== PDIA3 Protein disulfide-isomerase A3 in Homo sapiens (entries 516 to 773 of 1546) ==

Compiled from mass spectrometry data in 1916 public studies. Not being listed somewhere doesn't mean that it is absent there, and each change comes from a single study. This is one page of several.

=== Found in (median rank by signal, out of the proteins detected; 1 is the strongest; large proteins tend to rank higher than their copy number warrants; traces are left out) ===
hCMEC/D3 cells — rank 88 of 5500 (2 studies, 29 to 150)
transplanted colon organoids — rank 81 of 4700 (1 study)
KMS-34 cells — rank 81 of 4700 (1 study)
renal proximal tubular epithelial cells — rank 100 of 7500 (1 study)
lung — rank 66 of 3100 (11 studies, middle half 37 to 110)
HPAF-II cells — rank 62 of 2700 (3 studies, 46 to 66)
glioblastoma tumor — rank 67 of 3100 (1 study)
HEK293 Flp-In cells — rank 110 of 8400 (1 study)
endometrial organoids — rank 39 of 1100 (1 study)
T-REx-293 cells — rank 100 of 7100 (2 studies, 86 to 120)
adipose-derived stem cells — rank 67 of 3100 (1 study)
midbrain organoids — rank 80 of 4400 (2 studies, 63 to 98)
glioblastoma stem cells — rank 66 of 2900 (2 studies, 40 to 92)
ALL-SIL cells — rank 70 of 3300 (1 study)
PC-3 and PC-3M cells — rank 63 of 2600 (1 study)
neuroepithelial stem cells — rank 70 of 3200 (1 study)
HSB-2 cells — rank 71 of 3300 (1 study)
SQ20B cells — rank 70 of 3200 (1 study)
A549-hACE2 cells — rank 100 of 6700 (1 study)
A549-ACE2 cells — rank 93 of 5700 (3 studies, 86 to 170)
MDA-MB-231 cells — rank 80 of 4100 (40 studies, middle half 56 to 96)
Ramos cells — rank 83 of 4500 (5 studies, 34 to 150)
iPSC-derived midbrain dopaminergic neurons — rank 100 of 6800 (2 studies, 80 to 120)
SNU-387 cells — rank 98 of 6300 (2 studies, 54 to 140)
paraganglioma — rank 73 of 3500 (1 study)
PANC-1 cells — rank 76 of 3800 (10 studies, middle half 66 to 91)
A549-hACE2 cells (Homo sapiens with Severe acute respiratory syndrome coronavirus 2) — rank 100 of 6700 (1 study)
chronic lymphocytic leukemia cells — rank 77 of 3800 (3 studies, 55 to 90)
thymus — rank 69 of 3100 (1 study)
glioblastoma — rank 74 of 3400 (8 studies, middle half 48 to 95)
RCC4 cells — rank 100 of 6300 (1 study)
alveolar type 2 epithelial cells — rank 64 of 2600 (1 study)
MCF7-TR cells — rank 45 of 1300 (1 study)
vertebra bone marrow — rank 93 of 5400 (1 study)
RD cells — rank 110 of 7700 (2 studies, 28 to 190)
KURAMOCHI cells — rank 90 of 5100 (1 study)
ARPE-19 cells — rank 100 of 6600 (2 studies, 58 to 150)
double-positive cells — rank 96 of 5800 (1 study)
placental villi (Homo sapiens with Zika virus) — rank 72 of 3200 (1 study)
microglia — rank 110 of 7200 (1 study)
PeTa cells — rank 77 of 3700 (1 study)
MRC-5 cells (Homo sapiens with Simian adenovirus Y25 with Severe acute respiratory syndrome coronavirus 2) — rank 98 of 5900 (1 study)
foreskin fibroblasts — rank 70 of 3000 (3 studies, 28 to 88)
terminal ileum — rank 50 of 1500 (1 study)
embryoid bodies — rank 110 of 7200 (1 study)
aortic smooth muscle cells — rank 93 of 5300 (1 study)
amnion — rank 59 of 2100 (1 study)
T-ALL cells — rank 89 of 4800 (2 studies, 69 to 110)
cortical neurons — rank 60 of 2200 (1 study)
prostate — rank 65 of 2500 (5 studies, 32 to 190)
fibroblasts (Homo sapiens with Murine respirovirus) — rank 110 of 7300 (1 study)
IMR-90 cells — rank 110 of 7500 (1 study)
renal proximal tubular epithelial cells (Homo sapiens with BK polyomavirus) — rank 110 of 7500 (1 study)
MNT-1 cells — rank 100 of 5800 (2 studies, 39 to 160)
RS4;11 cells — rank 100 of 5800 (1 study)
A549-ACE2 cells (Homo sapiens with Severe acute respiratory syndrome coronavirus 2) — rank 100 of 5700 (3 studies, 92 to 150)
brain organoids (Homo sapiens with Oropouche virus) — rank 96 of 5200 (1 study)
MelJuSo cells — rank 94 of 5000 (2 studies, 66 to 120)
NT2 cells — rank 100 of 6100 (2 studies, 64 to 140)
HMEC-1 cells — rank 77 of 3300 (1 study)
epithelium overlying fibroblastic foci — rank 67 of 2500 (1 study)
lung alveoli — rank 55 of 1700 (1 study)
placental villi — rank 76 of 3200 (1 study)
hepatocyte spheroids — rank 76 of 3200 (3 studies, 45 to 83)
Huh-7 Lunet cells — rank 70 of 2700 (1 study)
diffuse intrinsic pontine glioma cells — rank 69 of 2600 (1 study)
NCI-H838 cells — rank 76 of 3100 (1 study)
sperm — rank 69 of 2600 (9 studies, middle half 45 to 110)
limbal epithelial stem cells — rank 87 of 4100 (1 study)
oral squamous cell carcinoma tissue — rank 56 of 1700 (1 study)
NCI-H1975 cells — rank 100 of 5500 (2 studies, 92 to 110)
nasal mucosa — rank 68 of 2400 (2 studies, 58 to 77)
PEER cells — rank 80 of 3400 (1 study)
OE33 cells — rank 93 of 4600 (2 studies, 81 to 100)
small intestine epithelium — rank 41 of 890 (1 study)
thyroid — rank 61 of 1900 (3 studies, 58 to 120)
T24 cells — rank 76 of 3000 (3 studies, 36 to 190)
HPNE cells — rank 72 of 2600 (2 studies, 69 to 74)
BEAS-2B cells — rank 70 of 2500 (3 studies, 52 to 130)
SiHa cells — rank 53 of 1400 (1 study)
naive pluripotent stem cells — rank 92 of 4300 (1 study)
HFFF2 cells — rank 120 of 6700 (1 study)
meningioma — rank 46 of 1100 (3 studies, 42 to 97)
HBEC3-KT cells — rank 96 of 4600 (1 study)
A549 cells — rank 110 of 6200 (33 studies, middle half 69 to 150)
skin organoid epidermis — rank 120 of 7100 (1 study)
HEK293 cells — rank 100 of 5300 (54 studies, middle half 80 to 170)
MUTZ-3 cells — rank 92 of 4200 (1 study)
umbilical cord blood — rank 67 of 2200 (1 study)
BT-474 cells — rank 110 of 5800 (4 studies, 52 to 150)
ACHN cells — rank 84 of 3400 (1 study)
MCF10A cells — rank 84 of 3400 (11 studies, middle half 58 to 120)
inner foreskin — rank 35 of 580 (1 study)
skeletal muscle organoids — rank 44 of 920 (1 study)
olfactory mucosa — rank 84 of 3300 (1 study)
WPMY-1 cells — rank 81 of 3100 (1 study)
neurons — rank 110 of 5800 (1 study)
TIG-3 cells — rank 120 of 6700 (1 study)
MIA PaCa-2 cells — rank 100 of 5100 (13 studies, middle half 83 to 160)
skeletal muscle myotubes — rank 86 of 3400 (2 studies, 64 to 110)
DAOY cells — rank 110 of 5900 (2 studies)
SK-N-BE(2)-C cells — rank 100 of 4700 (1 study)
cortex-derived Silk-Ovarioids — rank 36 of 580 (1 study)
QBI-293 cells — rank 130 of 7000 (1 study)
differentiated SH-SY5Y cells — rank 55 of 1300 (1 study)
neuroblastoma cells — rank 60 of 1600 (3 studies, 20 to 82)
PANC-1 and stellate cell co-culture — rank 71 of 2200 (1 study)
T2 cells — rank 100 of 4700 (1 study)
mature scar — rank 57 of 1400 (1 study)
Hs 766T cells — rank 74 of 2400 (2 studies, 60 to 89)
mitral valve — rank 83 of 3000 (1 study)
CD3+ T cells — rank 85 of 3100 (1 study)
lung airway cells — rank 59 of 1500 (1 study)
H1944 cells — rank 79 of 2700 (1 study)
bile duct — rank 80 of 2800 (2 studies, 47 to 110)
jejunal enteroids — rank 130 of 6700 (1 study)
KM12 cells — rank 110 of 5500 (2 studies, 58 to 170)
colon cancer cells — rank 120 of 6100 (1 study)
bone marrow mesenchymal progenitor cells — rank 91 of 3500 (1 study)
HAP1 cells — rank 130 of 7000 (12 studies, middle half 110 to 190)
CCRF-CEM cells — rank 94 of 3600 (1 study)
fibroblastic foci — rank 70 of 2000 (2 studies, 68 to 72)
thoracic aorta — rank 130 of 6800 (1 study)
air-liquid interface bronchial epithelial cultures (Homo sapiens with Rhinovirus C) — rank 69 of 1900 (1 study)
medulla-derived Silk-Ovarioids — rank 38 of 580 (1 study)
Expi293F cells — rank 92 of 3400 (1 study)
Burkitt lymphoma tumor — rank 110 of 4900 (1 study)
bone marrow — rank 98 of 3800 (2 studies, 80 to 120)
circulating osteoprogenitor cells — rank 85 of 2900 (1 study)
HEK293T cells — rank 110 of 4700 (50 studies, middle half 78 to 150)
H1975 cells — rank 88 of 3000 (1 study)
NCI-H929 cells — rank 150 of 8500 (1 study)
skull bone marrow — rank 110 of 4300 (1 study)
HCC827 cells — rank 110 of 4500 (2 studies, 41 to 180)
skin mast cells — rank 87 of 2900 (1 study)
HPAC cells — rank 79 of 2400 (3 studies, 50 to 86)
A549 cells (Homo sapiens with Human adenovirus C serotype 5) — rank 120 of 5600 (1 study)
Huh1 cells — rank 120 of 5900 (2 studies, 95 to 150)
outer foreskin — rank 40 of 600 (1 study)
duodenum — rank 60 of 1300 (2 studies, 53 to 66)
HEK293A cells — rank 110 of 4400 (1 study)
melanoma — rank 140 of 7300 (3 studies, 67 to 170)
lung adenocarcinoma cells — rank 120 of 5600 (3 studies, 13 to 150)
pleura — rank 120 of 5500 (1 study)
3D intestinal model — rank 54 of 1100 (1 study)
SK-BR-3 cells — rank 120 of 5600 (3 studies, 91 to 130)
triple-negative breast cancer cells — rank 79 of 2300 (1 study)
786-O cells — rank 67 of 1600 (3 studies, 67 to 150)
regulatory T cells — rank 93 of 3100 (1 study)
DU145 cells — rank 130 of 6200 (2 studies, 84 to 180)
HT-1080 cells — rank 120 of 5000 (5 studies, 40 to 160)
K562 cells — rank 130 of 5900 (24 studies, middle half 76 to 150)
organotypic epidermis — rank 140 of 6700 (1 study)
cardiac microtissue — rank 97 of 3300 (1 study)
A673 cells — rank 130 of 5900 (2 studies, 56 to 200)
cerebral thrombus — rank 39 of 530 (1 study)
JHOC-5 cells — rank 140 of 6900 (2 studies, 110 to 170)
head and neck squamous cell carcinoma tumor — rank 160 of 9200 (1 study)
MCF7 cells — rank 110 of 4000 (38 studies, middle half 66 to 150)
endometrium — rank 110 of 4000 (1 study)
HCCLM3 cells — rank 130 of 5800 (1 study)
cultured adipocytes — rank 130 of 6000 (1 study)
H4 neuroglioma cells — rank 100 of 3500 (1 study)
Caki-2 cells — rank 79 of 2100 (2 studies, 75 to 83)
LGG275 astrocytoma cells — rank 130 of 5300 (1 study)
jejunal enterocytes — rank 140 of 6200 (1 study)
kidney tubulointerstitium — rank 140 of 6800 (1 study)
HCT-15 cells — rank 130 of 5900 (2 studies, 92 to 170)
MOLT-4 cells — rank 130 of 5600 (2 studies, 120 to 140)
SK-HEP-1 cells — rank 100 of 3600 (1 study)
coronary artery — rank 52 of 880 (1 study)
naive T cells — rank 130 of 5400 (1 study)
conventional CD4+ T cells — rank 96 of 3000 (1 study)
colon organoids — rank 100 of 3300 (3 studies, 44 to 120)
OVCAR-8 cells — rank 140 of 6000 (3 studies, 37 to 170)
LNCaP-abl cells — rank 77 of 1900 (1 study)
UM-UC-3 cells — rank 110 of 4100 (2 studies, 71 to 160)
Caki-1 cells — rank 84 of 2200 (3 studies, 46 to 98)
neural retina — rank 51 of 810 (1 study)
H460 cells — rank 120 of 4800 (2 studies, 41 to 210)
BLM cells — rank 160 of 7700 (1 study)
NLF cells — rank 110 of 3600 (1 study)
small airway — rank 94 of 2600 (1 study)
temporal artery — rank 120 of 4200 (1 study)
esophageal epithelium — rank 92 of 2500 (1 study)
JeKo-1 cells — rank 140 of 5500 (1 study)
SCC61 cells — rank 110 of 3300 (1 study)
mesangial cells — rank 150 of 6800 (1 study)
adrenal medulla — rank 92 of 2400 (1 study)
CHME3 cells — rank 120 of 3800 (1 study)
HSC-6 cells — rank 110 of 3200 (1 study)
MO3.13 cells — rank 82 of 1800 (4 studies, 26 to 200)
IMR-32 cells — rank 110 of 3200 (1 study)
infrarenal aorta — rank 94 of 2300 (1 study)
SCC-25 cells — rank 110 of 3300 (1 study)
MOLM-13 cells — rank 140 of 4800 (4 studies, 43 to 190)
B-ALL cells — rank 84 of 1800 (1 study)
urinary bladder — rank 110 of 3100 (2 studies, 38 to 180)
MV4-11 cells — rank 160 of 6300 (6 studies, 35 to 200)
adipose tissue mast cells — rank 110 of 3000 (1 study)
A549-ACE2 cells (Homo sapiens with Severe acute respiratory syndrome-related coronavirus) — rank 150 of 5700 (1 study)
B cells — rank 110 of 2900 (3 studies, 47 to 390)
occipital artery — rank 130 of 4200 (1 study)
adipocytes — rank 120 of 3700 (2 studies, 97 to 150)
HCC38 cells — rank 62 of 960 (1 study)
breast — rank 96 of 2300 (6 studies, 57 to 160)
Purkinje cells — rank 120 of 3400 (1 study)
SK-MEL-239 cells — rank 140 of 4700 (1 study)
esophagus — rank 110 of 2800 (6 studies, 85 to 150)
Jurkat cells — rank 140 of 5000 (20 studies, middle half 100 to 220)
A549 cells (Homo sapiens with Simian adenovirus Y25 with Severe acute respiratory syndrome coronavirus 2) — rank 160 of 6400 (1 study)
ES-2 cells — rank 140 of 4800 (1 study)
glioma stem cells — rank 170 of 7000 (3 studies, 41 to 180)
HepaRG cells — rank 97 of 2200 (3 studies, 66 to 130)
teratoma — rank 120 of 3400 (1 study)
hippocampal graft (Homo sapiens with Mus musculus) — rank 180 of 7600 (1 study)
A549 cells (Homo sapiens with Severe acute respiratory syndrome coronavirus 2) — rank 130 of 4100 (4 studies, 54 to 180)
white blood cells — rank 96 of 2100 (2 studies, 79 to 110)
adrenal gland — rank 170 of 6300 (3 studies, 78 to 180)
jejunal mucosa — rank 170 of 6400 (1 study)
JSQ-3 cells — rank 120 of 3300 (1 study)
embryo — rank 73 of 1200 (1 study)
ovary — rank 130 of 3600 (2 studies, 42 to 210)
K029A cells — rank 170 of 6600 (1 study)
Huh7 cells (Homo sapiens with Zika virus) — rank 90 of 1800 (1 study)
A549 cells (Homo sapiens with Influenza B virus) — rank 160 of 5300 (1 study)
high-grade glioma — rank 120 of 3500 (2 studies, 120 to 130)
hematopoietic stem cells — rank 130 of 3500 (1 study)
iPSC-derived neural stem cells (Homo sapiens with Zika virus) — rank 83 of 1500 (1 study)
right atrium — rank 160 of 5200 (2 studies)
pancreatic ductal adenocarcinoma xenograft (Homo sapiens with Mus musculus) — rank 110 of 2800 (1 study)
D283 Med cells — rank 210 of 9600 (1 study)
glomerulus — rank 89 of 1600 (6 studies, 74 to 140)
CHP-212 cells — rank 98 of 1900 (1 study)
MFM223 and MDA-MB-231 cells — rank 190 of 6900 (1 study)
H1299 cells — rank 190 of 7300 (3 studies, 34 to 190)
skull — rank 150 of 4200 (2 studies, 56 to 240)
kidney cortex — rank 130 of 3100 (3 studies, 98 to 140)
neutrophils — rank 130 of 3100 (4 studies, 57 to 170)
3D intestinal model (Homo sapiens with Entamoeba histolytica) — rank 80 of 1200 (1 study)
SNU-475 cells — rank 73 of 1000 (1 study)
WaGa cells (Homo sapiens with Merkel cell polyomavirus) — rank 150 of 4200 (1 study)
aortic valve — rank 140 of 3800 (1 study)
pancreatic tumor stroma — rank 100 of 1900 (1 study)
premotor cortex — rank 140 of 3700 (1 study)
imBMEP-A cells — rank 140 of 3500 (1 study)
intrahepatic cholangiocarcinoma cell lines — rank 120 of 2700 (1 study)
upper respiratory tract swabs (Homo sapiens with Severe acute respiratory syndrome coronavirus 2) — rank 82 of 1200 (1 study)
pancreatic stroma — rank 110 of 2000 (1 study)
lymphoma cell lines — rank 230 of 9100 (1 study)
SUIT-2 cells — rank 110 of 2300 (2 studies, 91 to 140)
differentiated neurons — rank 140 of 3200 (1 study)
cardiac organoids — rank 170 of 5200 (2 studies, 110 to 240)
gastric tumor tissue — rank 93 of 1500 (1 study)
Patu-T cells — rank 130 of 2800 (1 study)
colon submucosa/wall — rank 130 of 3000 (1 study)
NCI-H660 cells — rank 240 of 9500 (1 study)
ventricular zone — rank 120 of 2600 (1 study)